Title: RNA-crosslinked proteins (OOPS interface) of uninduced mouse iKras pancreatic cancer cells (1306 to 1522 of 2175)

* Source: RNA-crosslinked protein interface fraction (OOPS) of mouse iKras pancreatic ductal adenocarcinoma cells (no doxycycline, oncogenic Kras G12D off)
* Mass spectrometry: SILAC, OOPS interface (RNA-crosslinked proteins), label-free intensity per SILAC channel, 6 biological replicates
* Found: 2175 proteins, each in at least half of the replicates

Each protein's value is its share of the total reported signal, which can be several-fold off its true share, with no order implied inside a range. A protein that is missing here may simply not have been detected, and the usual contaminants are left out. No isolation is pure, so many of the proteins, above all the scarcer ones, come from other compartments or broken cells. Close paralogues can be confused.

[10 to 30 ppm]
* Aacs, Acetoacetyl-CoA synthetase	annotated in: cytoplasm and cytosol
* Abt1, Activator of basal transcription 1	annotated in: nucleus and nucleolus
* Acaa2, 3-ketoacyl-CoA thiolase, mitochondrial	annotated in: mitochondrion
* Adh5, Alcohol dehydrogenase class-3	annotated in: cytoplasm
* Adss2, Adenylosuccinate synthetase isozyme 2	annotated in: cytoplasm and mitochondrion
* Ahctf1, Protein ELYS	annotated in: chromosome and centromere
* Anpep, Aminopeptidase N	annotated in: cell membrane
* Anxa11, Annexin A11	annotated in: cytoplasm and melanosome
* Apobec3, DNA dC->dU-editing enzyme APOBEC-3	annotated in: cytoplasm
* Aprt, Adenine phosphoribosyltransferase	annotated in: cytoplasm
* Arfgap2, ADP-ribosylation factor GTPase-activating protein 2	annotated in: cytoplasm and Golgi
* Arfgap3, ADP-ribosylation factor GTPase-activating protein 3	annotated in: cytoplasm and Golgi
* Arfip1, Arfaptin-1	annotated in: Golgi
* Arhgef5, Rho guanine nucleotide exchange factor 5	annotated in: nucleus and cytoplasm
* Arhgef7, Rho guanine nucleotide exchange factor 7	annotated in: cell junction and focal adhesion
* Atp5pd, ATP synthase peripheral stalk subunit d, mitochondrial	annotated in: mitochondrion
* Aven, Cell death regulator Aven	annotated in: endomembrane system
* Baz1b, Tyrosine-protein kinase BAZ1B	annotated in: nucleus
* Bles03, UPF0696 protein C11orf68 homolog
* Bzw2, eIF5-mimic protein 1	annotated in: cytoplasm
* Cadm1, Cell adhesion molecule 1	annotated in: cell membrane and synaptic cell membrane
* Card6, Caspase recruitment domain family, member 6
* Cat, Catalase	annotated in: peroxisome
* Cbfb, Core-binding factor subunit beta	annotated in: nucleus
* Ccar1, Cell division cycle and apoptosis regulator protein 1	annotated in: cytoplasm and perinuclear region
* Ccdc47, PAT complex subunit CCDC47	annotated in: endoplasmic reticulum and rough endoplasmic reticulum membrane
* Cdc42, Cell division control protein 42 homolog	annotated in: cell membrane and midbody
* Cdk4, Cyclin-dependent kinase 4	annotated in: cytoplasm and nucleus
* Cep170b, Centrosomal protein of 170 kDa protein B	annotated in: cytoplasm and cytoskeleton
* Chmp5, Charged multivesicular body protein 5	annotated in: cytoplasm and cytosol
* Ckap5, Cytoskeleton-associated protein 5	annotated in: cytoplasm and cytoskeleton
* Cnnm4, Metal transporter CNNM4	annotated in: cell membrane
* Cnot1, CCR4-NOT transcription complex subunit 1	annotated in: cytoplasm and p-body
* Cnpy4, Protein canopy homolog 4	annotated in: secreted
* Cobll1, Cordon-bleu protein-like 1
* Coil, Coilin	annotated in: nucleus and cajal body
* Copg1, Coatomer subunit gamma-1	annotated in: cytoplasm and cytosol
* Cp, Ceruloplasmin	annotated in: secreted
* Cpsf2, Cleavage and polyadenylation specificity factor subunit 2	annotated in: nucleus
* Crebbp, Histone lysine acetyltransferase CREBBP	annotated in: cytoplasm and nucleus
* Creld2, Protein disulfide isomerase Creld2	annotated in: endoplasmic reticulum
* Crip2, Cysteine-rich protein 2
* Cse1l, Exportin-2	annotated in: cytoplasm and nucleus
* Csnk2a1, Casein kinase II subunit alpha	annotated in: nucleus
* Cstf1, Cleavage stimulation factor subunit 1	annotated in: nucleus
* Ctbp1, C-terminal-binding protein 1	annotated in: cytoplasm and nucleus
* Ctsl, Procathepsin L	annotated in: lysosome and apical cell membrane
* Cwc25, Pre-mRNA-splicing factor CWC25 homolog	annotated in: nucleus
* Dbn1, Drebrin	annotated in: cytoplasm and cell projection
* Ddah1, N(G),N(G)-dimethylarginine dimethylaminohydrolase 1
* Ddost, Dolichyl-diphosphooligosaccharide--protein glycosyltransferase 48 kDa subunit	annotated in: endoplasmic reticulum
* Ddx20, Probable ATP-dependent RNA helicase DDX20	annotated in: cytoplasm and nucleus
* Ddx50, ATP-dependent RNA helicase DDX50	annotated in: nucleus and nucleolus
* Ddx52, Probable ATP-dependent RNA helicase DDX52	annotated in: nucleus and nucleolus
* Dhx57, Putative ATP-dependent RNA helicase DHX57
* Dnmt1, DNA (cytosine-5)-methyltransferase 1	annotated in: nucleus and cytoplasm
* Dpy30, Protein dpy-30 homolog	annotated in: nucleus and Golgi
* Eif2s3x/Eif2s3y, Eukaryotic translation initiation factor 2 subunit 3, X-linked	annotated in: cytoplasm and cytosol
* Eif3e, Eukaryotic translation initiation factor 3 subunit E	annotated in: cytoplasm and nucleus
* Eif4a3, Eukaryotic initiation factor 4A-III	annotated in: nucleus and cytoplasm
* Eloc, Elongin-C	annotated in: nucleus
* Enpp3, Ectonucleotide pyrophosphatase/phosphodiesterase family member 3	annotated in: cell membrane and apical cell membrane
* Enpp4, Bis(5'-adenosyl)-triphosphatase enpp4	annotated in: cell membrane
* Erbin, Erbin	annotated in: cell junction and hemidesmosome
* Esd, S-formylglutathione hydrolase	annotated in: cytoplasm and cytoplasmic vesicle
* Esf1, ESF1 homolog	annotated in: nucleus and nucleolus
* Fam193a, Protein FAM193A
* Fam193b, Protein FAM193B	annotated in: cytoplasm and nucleus
* Frg1, Protein FRG1	annotated in: nucleus and cajal body
* Git1, ARF GTPase-activating protein GIT1	annotated in: cytoplasm and presynapse
* Gps1, COP9 signalosome complex subunit 1	annotated in: cytoplasm and nucleus
* H1-0, Histone H1.0	annotated in: nucleus and chromosome
* H1-1, Histone H1.1	annotated in: nucleus and chromosome
* Habp4, Intracellular hyaluronan-binding protein 4	annotated in: nucleus and cytoplasm
* Hadh, Hydroxyacyl-coenzyme A dehydrogenase, mitochondrial	annotated in: mitochondrion and nucleus
* Heatr3, HEAT repeat-containing protein 3
* Hectd1, E3 ubiquitin-protein ligase HECTD1
* Hk1, Hexokinase-1	annotated in: mitochondrion and cytoplasm
* Hmbs, Porphobilinogen deaminase	annotated in: cytoplasm and cytosol
* Hprt1, Hypoxanthine-guanine phosphoribosyltransferase	annotated in: cytoplasm
* Hspa1a/Hspa1b, Heat shock 70 kDa protein 1A	annotated in: cytoplasm and nucleus
* Il1rn, Interleukin-1 receptor antagonist protein	annotated in: secreted and cytoplasm
* Imp4, U3 small nucleolar ribonucleoprotein protein IMP4	annotated in: nucleus and nucleolus
* Ipo4, Importin-4	annotated in: cytoplasm and nucleus
* Isg20l2, Interferon-stimulated 20 kDa exonuclease-like 2	annotated in: nucleus and nucleolus
* Kank2, KN motif and ankyrin repeat domain-containing protein 2	annotated in: cytoplasm and mitochondrion
* Kri1, Protein KRI1 homolog
* Lgals9, Galectin-9	annotated in: cytoplasm and nucleus
* Lrrc40, Leucine-rich repeat-containing protein 40
* Lxn, Latexin	annotated in: cytoplasm
* Map4k4, Mitogen-activated protein kinase kinase kinase kinase 4	annotated in: cytoplasm
* Mars2, Methionine--tRNA ligase, mitochondrial	annotated in: mitochondrion
* Mbd2, Methyl-CpG-binding domain protein 2	annotated in: nucleus and chromosome
* Mcat, Malonyl-CoA-acyl carrier protein transacylase, mitochondrial	annotated in: mitochondrion
* Mcm7, DNA replication licensing factor MCM7	annotated in: nucleus and chromosome
* Mdh1, Malate dehydrogenase, cytoplasmic	annotated in: cytoplasm and cytosol
* Mex3c, RNA-binding E3 ubiquitin-protein ligase MEX3C	annotated in: nucleus and cytoplasm
* Mia3, Transport and Golgi organization protein 1 homolog	annotated in: endoplasmic reticulum
* Mid1ip1, Mid1-interacting protein 1	annotated in: nucleus and cytoplasm
* Mlec, Malectin	annotated in: endoplasmic reticulum
* Mmtag2, Multiple myeloma tumor-associated protein 2 homolog
* Mrpl2, Large ribosomal subunit protein uL2m	annotated in: mitochondrion
* Mrpl23, Large ribosomal subunit protein uL23m	annotated in: mitochondrion
* Mrpl45, Large ribosomal subunit protein mL45	annotated in: mitochondrion
* Mrpl9, Large ribosomal subunit protein bL9m	annotated in: mitochondrion
* Mrps31, Small ribosomal subunit protein mS31	annotated in: mitochondrion
* Mrps35, Small ribosomal subunit protein mS35	annotated in: mitochondrion
* Mtpn, Myotrophin	annotated in: cytoplasm and nucleus
* Mvp, Major vault protein	annotated in: cytoplasm and nucleus
* Myo5b, Unconventional myosin-Vb	annotated in: cytoplasm
* Nap1l4, Nucleosome assembly protein 1-like 4	annotated in: nucleus and cytoplasm
* Nasp, Nuclear autoantigenic sperm protein	annotated in: cytoplasm and nucleus
* Nde1, Nuclear distribution protein nudE homolog 1	annotated in: cytoplasm and cytoskeleton
* Ndufs1, NADH-ubiquinone oxidoreductase 75 kDa subunit, mitochondrial	annotated in: mitochondrion
* Nedd4l, E3 ubiquitin-protein ligase NEDD4-like	annotated in: cytoplasm and Golgi
* Nelfe, Negative elongation factor E	annotated in: nucleus and chromosome
* Neo1, Neogenin	annotated in: cell membrane
* Neu1, Sialidase-1	annotated in: lysosome and cell membrane
* Nipsnap1, Protein NipSnap homolog 1	annotated in: mitochondrion
* Nup107, Nuclear pore complex protein Nup107	annotated in: nucleus and nuclear pore complex
* Nup50, Nuclear pore complex protein Nup50	annotated in: nucleus and nuclear pore complex
* Nutf2, Nuclear transport factor 2	annotated in: cytoplasm and cytosol
* Nvl, Nuclear valosin-containing protein-like	annotated in: nucleus and nucleolus
* Odf2, Outer dense fiber protein 2	annotated in: cytoplasm and cytoskeleton
* Ogt, UDP-N-acetylglucosamine--peptide N-acetylglucosaminyltransferase 110 kDa subunit	annotated in: cytoplasm and nucleus
* Pafah1b2, Platelet-activating factor acetylhydrolase IB subunit alpha2	annotated in: cytoplasm
* Park7, Parkinson disease protein 7 homolog	annotated in: cell membrane and cytoplasm
* Pawr, PRKC apoptosis WT1 regulator protein	annotated in: cytoplasm and nucleus
* Pcdh7, Protocadherin 7
* Pck2, Phosphoenolpyruvate carboxykinase [GTP], mitochondrial	annotated in: mitochondrion
* Pcyt1a, Choline-phosphate cytidylyltransferase A	annotated in: cytoplasm and cytosol
* Pdhb, Pyruvate dehydrogenase E1 component subunit beta, mitochondrial	annotated in: mitochondrion
* Pef1, Peflin	annotated in: cytoplasm and endoplasmic reticulum
* Pepd, Xaa-Pro dipeptidase
* Phf14, PHD finger protein 14	annotated in: nucleus and chromosome
* Phf5a, PHD finger-like domain-containing protein 5A	annotated in: nucleus
* Pkn1, Serine/threonine-protein kinase N1	annotated in: cytoplasm and nucleus
* Pld3, 5'-3' exonuclease PLD3	annotated in: endoplasmic reticulum and lysosome
* Plrg1, Pleiotropic regulator 1	annotated in: nucleus
* Podxl, Podocalyxin	annotated in: apical cell membrane and cell projection
* Ppp1r7, Protein phosphatase 1 regulatory subunit 7	annotated in: nucleus
* Ppp2ca, Serine/threonine-protein phosphatase 2A catalytic subunit alpha isoform	annotated in: cytoplasm and nucleus
* Prpf3, U4/U6 small nuclear ribonucleoprotein Prp3	annotated in: nucleus
* Prpf6, Pre-mRNA-processing factor 6	annotated in: nucleus and nucleoplasm
* Psma2, Proteasome subunit alpha type-2	annotated in: cytoplasm and nucleus
* Psma6, Proteasome subunit alpha type-6	annotated in: cytoplasm and nucleus
* Psmd11, 26S proteasome non-ATPase regulatory subunit 11
* Psmd4, 26S proteasome non-ATPase regulatory subunit 4
* Psme2, Proteasome activator complex subunit 2
* Pwp1, Periodic tryptophan protein 1 homolog	annotated in: nucleus and nucleolus
* Rab11b/Rab11a, Ras-related protein Rab-11B	annotated in: recycling endosome membrane and cytoplasmic vesicle
* Rabep1, Rab GTPase-binding effector protein 1	annotated in: cytoplasm and early endosome
* Rabep2, Rab GTPase-binding effector protein 2	annotated in: cytoplasm and early endosome
* Ralb, Ras-related protein Ral-B	annotated in: cell membrane and midbody
* Rbbp7, Histone-binding protein RBBP7	annotated in: nucleus
* Rbm12b1/Rbm12b2, RNA-binding protein 12B-A
* Rbm26, RNA-binding protein 26
* Rc3h1, Roquin-1	annotated in: cytoplasm and p-body
* Rexo4, RNA exonuclease 4	annotated in: nucleus and nucleolus
* Rnf213, E3 ubiquitin-protein ligase RNF213	annotated in: cytoplasm and cytosol
* Rnf40, E3 ubiquitin-protein ligase BRE1B	annotated in: nucleus
* Rplp0, Large ribosomal subunit protein uL10
* Rpn2, Dolichyl-diphosphooligosaccharide--protein glycosyltransferase subunit 2	annotated in: endoplasmic reticulum
* Rprd2, Regulation of nuclear pre-mRNA domain-containing protein 2
* Rps19bp1, Active regulator of SIRT1	annotated in: nucleus and nucleolus
* Rps27l/Rps27, Small ribosomal subunit protein eS27-like
* Rrp1, Ribosomal RNA processing protein 1 homolog A	annotated in: nucleus and nucleolus
* RtcA, RNA 3'-terminal phosphate cyclase	annotated in: nucleus and nucleoplasm
* Rtn4, Reticulon-4	annotated in: endoplasmic reticulum and cell membrane
* RTRAF, RNA transcription, translation and transport factor protein	annotated in: nucleus and cytoplasm
* Sae1, SUMO-activating enzyme subunit 1	annotated in: nucleus
* Septin7, Septin-7	annotated in: cytoplasm and chromosome
* Sf3b3, Splicing factor 3B subunit 3	annotated in: nucleus
* Sh3bgrl3, SH3 domain-binding glutamic acid-rich-like protein 3	annotated in: cytoplasm and cytosol
* Shc1, SHC-transforming protein 1	annotated in: cytoplasm and cell junction
* Shmt2, Serine hydroxymethyltransferase, mitochondrial	annotated in: mitochondrion and cytoplasm
* Slc12a4, Solute carrier family 12 member 4	annotated in: cell membrane
* Slc1a5, Neutral amino acid transporter B(0)	annotated in: cell membrane and melanosome
* Slc25a5, ADP/ATP translocase 2	annotated in: mitochondrion and membrane
* Slc38a2, Sodium-coupled neutral amino acid symporter 2	annotated in: cell membrane
* Smc3, Structural maintenance of chromosomes protein 3	annotated in: nucleus and chromosome
* Snrpc, U1 small nuclear ribonucleoprotein C	annotated in: nucleus
* Snx1, Sorting nexin-1	annotated in: endosome membrane and Golgi
* Snx3, Sorting nexin-3	annotated in: early endosome and cytoplasmic vesicle
* Spart, Spartin	annotated in: cytoplasm and midbody
* Ssbp1, Single-stranded DNA-binding protein, mitochondrial	annotated in: mitochondrion
* Stau2, Double-stranded RNA-binding protein Staufen homolog 2	annotated in: cytoplasm and nucleus
* Syf2, Pre-mRNA-splicing factor SYF2	annotated in: nucleus
* Synpo, Synaptopodin	annotated in: cytoplasm and cytoskeleton
* Tax1bp3, Tax1-binding protein 3	annotated in: cytoplasm and nucleus
* Tep1, Telomerase protein component 1	annotated in: nucleus and chromosome
* Tgm2, Protein-glutamine gamma-glutamyltransferase 2	annotated in: cytoplasm and cytosol
* Thoc1, THO complex subunit 1	annotated in: nucleus and nucleoplasm
* Thumpd3, tRNA (guanine(6)-N(2))-methyltransferase THUMP3	annotated in: cytoplasm
* Tjap1, Tight junction-associated protein 1	annotated in: Golgi and cell junction
* Tmed10, Transmembrane emp24 domain-containing protein 10	annotated in: endoplasmic reticulum and Golgi
* Tmem63a, Mechanosensitive cation channel TMEM63A	annotated in: lysosome and early endosome membrane
* Tmsb10, Thymosin beta-10	annotated in: cytoplasm and cytoskeleton
* Tmsb4x, Thymosin beta-4	annotated in: cytoplasm and cytoskeleton
* Tnrc6b, Trinucleotide repeat-containing gene 6B protein	annotated in: cytoplasm and p-body
* Tnrc6c, Trinucleotide repeat-containing gene 6C protein
* Top2a, DNA topoisomerase 2-alpha	annotated in: cytoplasm and nucleus
* Top3b, DNA topoisomerase 3-beta-1
* Tpbg, Trophoblast glycoprotein	annotated in: cell membrane
* Trip10, Cdc42-interacting protein 4	annotated in: cytoplasm and cytoskeleton
* Trip11, Thyroid hormone receptor interactor 11
* Trmt112, Multifunctional methyltransferase subunit TRM112-like protein	annotated in: nucleus and nucleoplasm
* Trmt1l, tRNA (guanine(27)-N(2))-dimethyltransferase	annotated in: nucleus and nucleolus
* Tubb4a, Tubulin beta-4A chain	annotated in: cytoplasm and cytoskeleton
* Txlna, Alpha-taxilin
* Wbp11, WW domain-binding protein 11	annotated in: nucleus and cytoplasm
* Wdr3, WD repeat-containing protein 3	annotated in: nucleus and nucleolus
* Wdr77, Methylosome protein WDR77	annotated in: nucleus and cytoplasm
* Xrn1, 5'-3' exoribonuclease 1	annotated in: cytoplasm
* Zc3h7a, Zinc finger CCCH type containing 7 A
* Znf106, Zinc finger protein 106	annotated in: nucleus and nucleolus
* Zpr1, Zinc finger protein ZPR1	annotated in: nucleus and cytoplasm